# ccp-1 Cytochrome c peroxidase, mitochondrial, Neurospora crassa

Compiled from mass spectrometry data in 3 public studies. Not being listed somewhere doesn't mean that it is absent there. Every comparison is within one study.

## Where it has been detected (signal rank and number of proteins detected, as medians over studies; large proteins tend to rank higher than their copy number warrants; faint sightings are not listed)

  mycelium  #180 of 3600 (1 study)
  cultured cells  #290 of 3200 (2 studies, 250 to 330)
  conidia  #340 of 3600 (1 study)